## Polar metabolite changes in human U2OS cells 24 hours after synthetic PERK activation

AP20187 dimerizes and activates an engineered PERK kinase in these U2OS osteosarcoma cells. This selectively turns on the integrated stress response through eIF2α phosphorylation and the transcription factor ATF4. Cells with intact ATF4 were treated for 24 hours and compared with vehicle-treated cells.

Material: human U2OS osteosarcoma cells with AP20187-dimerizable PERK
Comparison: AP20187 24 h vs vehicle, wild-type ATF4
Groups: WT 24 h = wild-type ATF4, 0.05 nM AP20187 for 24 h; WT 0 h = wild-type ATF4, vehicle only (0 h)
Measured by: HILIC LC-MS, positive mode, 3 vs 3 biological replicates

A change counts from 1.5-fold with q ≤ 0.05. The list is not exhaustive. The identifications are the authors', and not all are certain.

Of 139 compounds compared, 16 were higher and 6 lower in “WT 24 h” than in “WT 0 h”.

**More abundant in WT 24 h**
{"Name": "Phosphoethanolamine", "Fold change": "6.4-fold", "Consistent replicates": "3/3"}
{"Name": "Glucose 6-phosphate", "Fold change": "3-fold", "Consistent replicates": "3/3"}
{"Name": "Phosphoserine", "Fold change": "2.4-fold", "Consistent replicates": "3/3"}
{"Name": "CDP-ethanolamine", "Fold change": "2.2-fold", "Consistent replicates": "3/3"}
{"Name": "Glycerol 3-phosphate", "Fold change": "2-fold", "Consistent replicates": "3/3"}
{"Name": "6-Phosphogluconic acid", "Fold change": "2-fold", "Consistent replicates": "3/3"}
{"Name": "12-Hydroxydodecanoic acid", "Fold change": "1.9-fold", "Consistent replicates": "3/3"}
{"Name": "Fructose 6-phosphate", "Fold change": "1.9-fold", "Consistent replicates": "3/3"}
{"Name": "Choline", "Fold change": "1.9-fold", "Consistent replicates": "3/3"}
{"Name": "gamma-Glutamylcysteine", "Fold change": "1.8-fold", "Consistent replicates": "3/3"}
{"Name": "Ribulose 5-phosphate", "Fold change": "1.8-fold", "Consistent replicates": "3/3"}
{"Name": "4-Hydroxyproline", "Fold change": "1.6-fold", "Consistent replicates": "3/3"}
{"Name": "Ophthalmic acid", "Fold change": "1.6-fold", "Consistent replicates": "3/3"}
{"Name": "UMP", "Fold change": "1.6-fold", "Consistent replicates": "3/3"}
{"Name": "Asparagine", "Fold change": "1.6-fold", "Consistent replicates": "3/3"}
{"Name": "Inosine", "Fold change": "1.6-fold", "Consistent replicates": "3/3"}

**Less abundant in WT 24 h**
{"Name": "Sphingosine", "Fold change": "2.2-fold", "Consistent replicates": "3/3"}
{"Name": "Taurine", "Fold change": "2.1-fold", "Consistent replicates": "3/3"}
{"Name": "Phosphoenolpyruvic acid", "Fold change": "1.9-fold", "Consistent replicates": "3/3"}
{"Name": "Hypotaurine", "Fold change": "1.8-fold", "Consistent replicates": "3/3"}
{"Name": "N-Acetylmethionine", "Fold change": "1.5-fold", "Consistent replicates": "3/3"}
{"Name": "Glyceraldehyde 3-phosphate", "Fold change": "1.5-fold", "Consistent replicates": "3/3"}

Phosphoethanolamine rises the most, together with CDP-ethanolamine, choline and glycerol 3-phosphate, pointing to remodelling of phospholipid precursor pools. Glucose 6-phosphate, fructose 6-phosphate, 6-phosphogluconate and ribulose 5-phosphate increase, while phosphoenolpyruvate and glyceraldehyde 3-phosphate decrease. Taurine and hypotaurine both fall about two-fold.